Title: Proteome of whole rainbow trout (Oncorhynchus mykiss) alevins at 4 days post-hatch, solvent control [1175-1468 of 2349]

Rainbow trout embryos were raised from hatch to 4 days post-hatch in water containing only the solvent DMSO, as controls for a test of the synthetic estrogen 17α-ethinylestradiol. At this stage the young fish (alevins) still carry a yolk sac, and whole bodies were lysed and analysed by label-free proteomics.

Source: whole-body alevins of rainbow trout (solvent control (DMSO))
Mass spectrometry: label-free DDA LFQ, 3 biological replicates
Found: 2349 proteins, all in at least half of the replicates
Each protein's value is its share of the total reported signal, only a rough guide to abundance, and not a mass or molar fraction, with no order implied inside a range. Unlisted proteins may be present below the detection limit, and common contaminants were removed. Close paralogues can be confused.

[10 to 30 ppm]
mt-atp8 ATP synthase F(0) complex subunit 8
NP_001117737.1 precerebellin-like protein precursor
NP_001117930.1 Na/K ATPase alpha subunit isoform 2
NP_001117967.1 cathepsin Y
NP_001118068.1 carbonyl reductase
NP_001158577.1 Fatty acid-binding protein, heart
NP_001158652.1 receptor expression-enhancing protein 5
Q91195 Cystatin
XP_021412375.1 galectin-2-like
XP_021412892.1 signal recognition particle subunit SRP68-like
XP_021413122.1 actin, non-muscle 6.2
XP_021413271.1 insulin-like growth factor 2 mRNA-binding protein 1 isoform X3
XP_021413392.1 polymerase I and transcript release factor-like
XP_021413409.1 DELTA-stichotoxin-Hcr4a-like
XP_021413552.1 hemoglobin subunit alpha
XP_021413822.1 mucin-17-like isoform X2
XP_021413834.1 myosin-9-like isoform X2
XP_021414884.1 nodal modulator 1-like
XP_021415071.1 glycogen [starch] synthase, muscle-like
XP_021415597.1 ubiquilin-4-like
XP_021415729.1 serine/arginine-rich splicing factor 10-like isoform X1
XP_021416622.1 macrophage migration inhibitory factor-like
XP_021416927.1 FACT complex subunit SSRP1-like
XP_021417017.1 fatty acid-binding protein 10-A, liver basic-like
XP_021417684.1 glyceraldehyde-3-phosphate dehydrogenase-like
XP_021417772.1 collagen alpha-2(IX) chain-like
XP_021417975.1 T-complex protein 1 subunit epsilon-like
XP_021418541.1 protein CDV3 homolog isoform X2
XP_021418885.1 eukaryotic translation initiation factor 4H-like isoform X6
XP_021420054.1 retinol-binding protein 2 isoform X1
XP_021420438.1 bifunctional 3-phosphoadenosine 5-phosphosulfate synthase 2-like
XP_021421137.1 myosin regulatory light chain 2, skeletal muscle isoform isoform X3
XP_021421395.1 TAR DNA-binding protein 43-like
XP_021421406.1 keratin, type I cytoskeletal 18-like
XP_021421497.1 N-alpha-acetyltransferase 10-like isoform X2
XP_021421512.1 E3 ubiquitin-protein ligase HUWE1
XP_021421895.1 PRA1 family protein 3-like
XP_021421955.1 40S ribosomal protein S13
XP_021422453.1 ER membrane protein complex subunit 1-like
XP_021422861.1 3-hydroxyacyl-CoA dehydrogenase type-2
XP_021423107.1 Golgi apparatus protein 1-like
XP_021423339.1 phosphoglycerate mutase 1
XP_021423446.1 up-regulated during skeletal muscle growth protein 5-like
XP_021423627.1 calpain-9-like
XP_021423812.1 exportin-1
XP_021423828.1 UTP--glucose-1-phosphate uridylyltransferase-like isoform X2
XP_021423991.1 3-hydroxybutyrate dehydrogenase type 2
XP_021424257.1 keratin, type II cytoskeletal 8-like
XP_021424315.1 isocitrate dehydrogenase
XP_021424537.1 myosin heavy chain, fast skeletal muscle-like
XP_021424573.1 enolase-like
XP_021424979.1 prefoldin subunit 5
XP_021425191.1 heterochromatin protein 1-binding protein 3-like
XP_021425328.1 actin-related protein 2/3 complex subunit 4-like isoform X1
XP_021425680.1 60S acidic ribosomal protein P2-like isoform X2
XP_021425804.1 UPF0160 protein MYG1, mitochondrial
XP_021426200.1 aspartate aminotransferase, mitochondrial-like
XP_021426560.1 myc box-dependent-interacting protein 1-like
XP_021426760.1 propionyl-CoA carboxylase beta chain, mitochondrial-like
XP_021427897.1 troponin I, slow skeletal muscle-like isoform X4
XP_021427983.1 splicing factor 3A subunit 3
XP_021428012.1 asparagine synthetase [glutamine-hydrolyzing]-like
XP_021428051.1 ATP-binding cassette sub-family F member 1-like isoform X2
XP_021428443.1 26S proteasome non-ATPase regulatory subunit 7-like
XP_021428451.1 KH domain-containing, RNA-binding, signal transduction-associated protein 1-like
XP_021428837.1 S-methyl-5-thioadenosine phosphorylase isoform X1
XP_021429199.1 clathrin light chain A-like isoform X2
XP_021429309.1 pre-mRNA-splicing factor ATP-dependent RNA helicase DHX15 isoform X2
XP_021429335.1 programmed cell death protein 4-like
XP_021429342.1 plasma protease C1 inhibitor-like
XP_021430202.1 MARCKS-related protein-like
XP_021430212.1 microsomal glutathione S-transferase 3-like
XP_021432278.1 vinculin
XP_021432418.1 small nuclear ribonucleoprotein F isoform X1
XP_021432827.1 methionine aminopeptidase 2-like
XP_021433471.1 filamin-C-like
XP_021433540.1 prostaglandin reductase 1-like
XP_021433622.1 RNA-binding protein 4.1-like
XP_021433882.1 cystatin-B-like
XP_021433887.1 splicing factor 1-like, partial
XP_021434190.1 staphylococcal nuclease domain-containing protein 1-like
XP_021434497.1 lysosome-associated membrane glycoprotein 1-like
XP_021434853.1 beta-crystallin A2-like
XP_021435301.1 basic leucine zipper and W2 domain-containing protein 1-A-like isoform X1
XP_021435722.1 fibronectin-like
XP_021436350.1 uncharacterized protein LOC110502557
XP_021436779.1 adenosine kinase-like isoform X4
XP_021436818.1 annexin A4-like
XP_021436819.1 ribosome-binding protein 1-like
XP_021437456.1 ryanodine receptor 1-like
XP_021437515.1 reticulon-2-like isoform X2
XP_021438016.1 40S ribosomal protein S3
XP_021438113.1 clustered mitochondria protein homolog isoform X4
XP_021438573.1 serpin H1-like
XP_021438912.1 annexin A6-like
XP_021438958.1 transmembrane emp24 domain-containing protein 9-like
XP_021439143.1 hypoxanthine-guanine phosphoribosyltransferase
XP_021439210.1 probable ubiquitin carboxyl-terminal hydrolase FAF-X
XP_021439434.1 aspartyl aminopeptidase isoform X3
XP_021439894.1 septin-6 isoform X4
XP_021440089.1 protein quaking-A-like isoform X2
XP_021440131.1 heterogeneous nuclear ribonucleoprotein Q isoform X4
XP_021440309.1 histone deacetylase 1-like
XP_021440625.1 reticulon-1-A-like isoform X2
XP_021441110.1 glycogen phosphorylase, liver form-like
XP_021441170.1 high choriolytic enzyme 1 isoform X1
XP_021441246.1 uncharacterized protein LOC110506160
XP_021441765.1 pyruvate kinase PKM-like
XP_021441867.1 ubiquitin carboxyl-terminal hydrolase 10-like isoform X2
XP_021442018.1 methenyltetrahydrofolate synthase domain-containing protein-like
XP_021442764.1 low choriolytic enzyme-like, partial
XP_021443178.1 echinoderm microtubule-associated protein-like 1 isoform X5
XP_021443252.1 bleomycin hydrolase isoform X2
XP_021443423.1 acidic leucine-rich nuclear phosphoprotein 32 family member E-like
XP_021444538.1 NADH dehydrogenase [ubiquinone] 1 alpha subcomplex subunit 13-like
XP_021444618.1 elongation factor 2-like
XP_021445209.1 laminin subunit gamma-1-like
XP_021445410.1 actin-related protein 2/3 complex subunit 5-like
XP_021445566.1 septin-2-like isoform X2
XP_021445769.1 myosin heavy chain, fast skeletal muscle-like
XP_021446230.1 beta-hexosaminidase subunit beta-like isoform X2
XP_021446939.1 stress-induced-phosphoprotein 1-like
XP_021446948.1 spectrin beta chain, non-erythrocytic 1-like isoform X2
XP_021447058.1 eukaryotic translation initiation factor 1A, X-chromosomal-like
XP_021447252.1 apolipoprotein A-IV-like
XP_021447855.1 glycine-rich cell wall structural protein 1.0-like isoform X3
XP_021449868.1 BRCA2 and CDKN1A-interacting protein
XP_021450204.1 septin-7-like isoform X3
XP_021450534.1 transmembrane emp24 domain-containing protein 3-like
XP_021450734.1 casein kinase II subunit beta
XP_021451689.1 acidic leucine-rich nuclear phosphoprotein 32 family member A-like
XP_021452110.1 tripeptidyl-peptidase 2-like
XP_021452978.1 NADH dehydrogenase [ubiquinone] 1 alpha subcomplex subunit 10, mitochondrial-like
XP_021453070.1 isocitrate dehydrogenase
XP_021453099.1 gamma-crystallin M3-like
XP_021453935.1 double-stranded RNA-specific adenosine deaminase-like
XP_021454873.1 calreticulin-like
XP_021455745.1 protein disulfide-isomerase A6-like
XP_021455793.1 proteasome subunit alpha type-6
XP_021456065.1 triadin-like isoform X17
XP_021457106.1 GDP-mannose 4,6 dehydratase
XP_021457581.1 60S ribosomal protein L7a
XP_021457775.1 ras-related protein rab7-like
XP_021457803.1 NADH dehydrogenase [ubiquinone] 1 alpha subcomplex subunit 9, mitochondrial-like
XP_021458277.1 developmentally-regulated GTP-binding protein 1
XP_021458684.1 cathepsin L1-like
XP_021458821.1 UV excision repair protein RAD23 homolog B-like
XP_021459608.1 N-acetylneuraminate lyase
XP_021460032.1 multifunctional protein ADE2-like isoform X3
XP_021461818.1 coronin-1C-like isoform X3
XP_021461956.1 fumarylacetoacetate hydrolase domain-containing protein 2-like isoform X2
XP_021462745.1 cytochrome b-c1 complex subunit Rieske, mitochondrial
XP_021463120.1 aspartate aminotransferase, mitochondrial-like
XP_021463462.1 signal peptidase complex catalytic subunit SEC11A-like
XP_021464043.1 sodium/potassium-transporting ATPase subunit beta-233-like
XP_021464179.1 histone deacetylase complex subunit SAP18-like
XP_021464182.1 paraspeckle component 1-like isoform X2
XP_021464228.1 importin subunit alpha-4 isoform X2
XP_021464301.1 small ubiquitin-related modifier 3
XP_021464360.1 grancalcin-like
XP_021465488.1 vesicle-associated membrane protein 3-like
XP_021465635.1 ruvB-like 1
XP_021465812.1 probable aminopeptidase NPEPL1
XP_021466226.1 WD repeat-containing protein 1-like
XP_021466256.1 myosin regulatory light polypeptide 9-like
XP_021466459.1 isoleucine--tRNA ligase, cytoplasmic
XP_021466612.1 xin actin-binding repeat-containing protein 2-like
XP_021467065.1 transmembrane protein Tmp21-like isoform X2
XP_021467705.1 prolyl 4-hydroxylase subunit alpha-1-like isoform X2
XP_021468281.1 brain acid soluble protein 1
XP_021468537.1 UMP-CMP kinase
XP_021468811.1 integrin beta-1-like isoform X2
XP_021468920.1 tenascin-N-like
XP_021469160.1 desmoplakin-like isoform X1
XP_021469317.1 ubiquitin carboxyl-terminal hydrolase 14-like isoform X2
XP_021469806.1 collagen alpha-1(XI) chain-like, partial
XP_021470007.1 collagen alpha-2(VI) chain-like, partial
XP_021470180.1 transketolase-like
XP_021470530.1 splicing factor 3B subunit 2-like isoform X2
XP_021471007.1 ras-related protein Rab-1B
XP_021471328.1 ATP synthase subunit epsilon, mitochondrial-like
XP_021472454.1 proliferation-associated protein 2G4-like
XP_021472606.1 small nuclear ribonucleoprotein G
XP_021472664.1 tumor protein D54 isoform X15
XP_021472714.1 procollagen-lysine,2-oxoglutarate 5-dioxygenase 3-like
XP_021473066.1 4-hydroxyphenylpyruvate dioxygenase
XP_021473171.1 dihydropyrimidinase-related protein 3-like
XP_021473436.1 F-box only protein 50
XP_021473632.1 myosin regulatory light chain 2, ventricular/cardiac muscle isoform-like
XP_021473640.1 phosphoglycerate kinase
XP_021474276.1 peroxiredoxin-5, mitochondrial-like isoform X2
XP_021474621.1 eukaryotic initiation factor 4A-I
XP_021475714.1 elongin-C
XP_021475760.1 polyadenylate-binding protein 2-like
XP_021475818.1 catenin beta-1 isoform X3
XP_021475894.1 translocon-associated protein subunit alpha isoform X2
XP_021475983.1 N-alpha-acetyltransferase 50 isoform X2
XP_021476189.1 calponin-3
XP_021477323.1 RNA-binding protein EWS-like isoform X3
XP_021478345.1 NADH dehydrogenase [ubiquinone] 1 alpha subcomplex subunit 8-like
XP_021478354.1 annexin A3-like isoform X1
XP_021478531.1 transmembrane emp24 domain-containing protein 2-like isoform X2
XP_021478600.1 NAD(P) transhydrogenase, mitochondrial-like
XP_021478812.1 cytochrome c oxidase subunit 6B1-like
XP_021479451.1 neural cell adhesion molecule 1-like isoform X7
XP_021479809.1 heat shock 70 kDa protein 4-like
XP_021479824.1 leucine--tRNA ligase, cytoplasmic-like
XP_021480021.1 V-type proton ATPase 16 kDa proteolipid subunit
XP_021480128.1 vesicle-fusing ATPase-like isoform X2
XP_021480231.1 3-mercaptopyruvate sulfurtransferase-like
XP_021480393.1 syntaxin-1B
XP_021480500.1 dnaJ homolog subfamily C member 7
XP_021480926.1 ELAV-like protein 3 isoform X2
XP_021480945.1 hemoglobin embryonic subunit alpha-like
XP_021481278.1 cytochrome c oxidase subunit NDUFA4-like
XP_021481332.1 eukaryotic peptide chain release factor GTP-binding subunit ERF3A-like
XP_021481598.1 RNA polymerase II degradation factor 1-like, partial

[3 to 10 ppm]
NP_001117916.1 progestin membrane receptor component 1
NP_001154085.1 3(2),5-bisphosphate nucleotidase 1
NP_001154149.1 malignant T-cell-amplified sequence 1
XP_021412813.1 gamma-crystallin M2-like
XP_021413190.1 microtubule-associated protein tau-like isoform X5
XP_021413807.1 phenylalanine--tRNA ligase alpha subunit
XP_021414409.1 NADH dehydrogenase [ubiquinone] 1 beta subcomplex subunit 10-like
XP_021415675.1 protein NDRG1-like isoform X1
XP_021415898.1 DNA topoisomerase 2-beta isoform X3
XP_021417723.1 proteasome subunit beta type-2-like
XP_021418191.1 muscle-related coiled-coil protein-like
XP_021418339.1 importin-4
XP_021420069.1 Y-box binding protein isoform X2
XP_021420798.1 sorting nexin-1-like
XP_021420848.1 histone H1.0-B-like
XP_021421657.1 tubulin alpha chain-like
XP_021422647.1 biglycan-like
XP_021422818.1 heat shock 70 kDa protein-like
XP_021423866.1 U2 small nuclear ribonucleoprotein B-like
XP_021424267.1 group XV phospholipase A2-like
XP_021427535.1 adenylyl cyclase-associated protein 1-like isoform X2
XP_021427942.1 nuclear migration protein nudC-like
XP_021428836.1 NADH dehydrogenase [ubiquinone] 1 beta subcomplex subunit 6-like
XP_021432293.1 F-actin-capping protein subunit alpha-2
XP_021433422.1 H/ACA ribonucleoprotein complex subunit 3
XP_021433905.1 reticulon-3-A-like isoform X3
XP_021435466.1 RNA-binding protein 45-like
XP_021435515.1 tubulin alpha chain-like isoform X2
XP_021435535.1 ATP-dependent 6-phosphofructokinase, liver type-like
XP_021435808.1 nucleoplasmin-3
XP_021438340.1 heat shock cognate 70 kDa protein-like
XP_021440349.1 MARCKS-related protein-like
XP_021444060.1 calcium-binding protein 39
XP_021445498.1 calponin-2-like
XP_021445535.1 cytochrome b-c1 complex subunit 6, mitochondrial-like
XP_021445777.1 gamma-crystallin N-A-like
XP_021446584.1 ras-related protein Rab-14
XP_021447105.1 UDP-glucose 6-dehydrogenase-like isoform X2
XP_021447556.1 ribonuclease UK114
XP_021451813.1 tropomodulin-3-like
XP_021453252.1 phosducin-like protein 3
XP_021454227.1 dnaJ homolog subfamily A member 4 isoform X1
XP_021455165.1 ubiquitin carboxyl-terminal hydrolase isozyme L5-like isoform X1
XP_021455472.1 vitellogenin-like
XP_021457295.1 hydroxymethylglutaryl-CoA synthase, cytoplasmic-like
XP_021458542.1 serine/threonine-protein phosphatase 2B catalytic subunit alpha isoform isoform X3
XP_021458608.1 heterogeneous nuclear ribonucleoprotein D-like
XP_021459134.1 small glutamine-rich tetratricopeptide repeat-containing protein alpha-like
XP_021462528.1 DNA damage-binding protein 1-like
XP_021463052.1 SAFB-like transcription modulator
XP_021463661.1 cysteine--tRNA ligase, cytoplasmic-like
XP_021465090.1 dolichyl-diphosphooligosaccharide--protein glycosyltransferase subunit 2-like isoform X3
XP_021465915.1 60S acidic ribosomal protein P0
XP_021466405.1 deoxyribonuclease gamma-like
XP_021466752.1 serine/threonine-protein kinase PAK 2
XP_021467141.1 eukaryotic translation initiation factor 5-like
XP_021467180.1 prolyl endopeptidase-like
XP_021467231.1 calpain-3-like
XP_021468115.1 heat shock protein HSP 90-alpha 1-like
XP_021468215.1 superoxide dismutase
XP_021468967.1 uroporphyrinogen decarboxylase-like
XP_021469310.1 myosin light chain 1, cardiac muscle-like
XP_021469486.1 putative leucine-rich repeat-containing protein DDB_G0290503 isoform X3
XP_021469917.1 sideroflexin-1-like
XP_021470976.1 RNA-binding protein 4.1-like isoform X4
XP_021471682.1 laminin subunit beta-2-like isoform X2
XP_021471935.1 guanine nucleotide-binding protein G(I)/G(S)/G(T) subunit beta-1
XP_021473536.1 myb-binding protein 1A-like protein
XP_021474197.1 nucleophosmin-like
XP_021474285.1 adenylosuccinate synthetase isozyme 2-like
XP_021474729.1 caspase-3-like
XP_021475102.1 SWI/SNF-related matrix-associated actin-dependent regulator of chromatin subfamily A member 5-like
XP_021475552.1 phosphatidylethanolamine-binding protein 1 isoform X1
XP_021477008.1 splicing factor 3A subunit 1-like isoform X2
XP_021479529.1 heterogeneous nuclear ribonucleoprotein L-like isoform X4
XP_021480026.1 probable ATP-dependent RNA helicase ddx6
XP_021480541.1 bryoporin-like isoform X2